# Proteome of hepatic stellate cells from SUCNR1 knockout and wild-type mouse livers

Hepatic stellate cells were isolated from the livers of mice lacking the succinate receptor SUCNR1 and from wild-type mice. SUCNR1 is a G protein-coupled receptor activated by extracellular succinate, and stellate cells are the liver's vitamin A-storing pericytes that drive fibrosis when activated.

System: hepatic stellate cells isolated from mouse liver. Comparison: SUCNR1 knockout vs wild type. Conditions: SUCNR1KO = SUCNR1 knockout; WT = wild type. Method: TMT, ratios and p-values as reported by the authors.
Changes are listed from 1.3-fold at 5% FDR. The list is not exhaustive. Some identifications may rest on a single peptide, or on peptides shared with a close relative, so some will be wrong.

Of 584 proteins tested, none was higher and 1 lower in “SUCNR1KO” than in “WT”.

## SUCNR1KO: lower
  Cryab, Alpha-crystallin B chain [P23927]; 3.6×, q=0.02

Alpha-crystallin B, a small heat shock protein expressed by hepatic stellate cells, is lower in the knockout cells. Primary stellate cell isolations can differ in purity between preparations, and only a few hundred abundant proteins were quantified. The 4 wild-type samples come from only 3 mice, so they are not all independent individuals.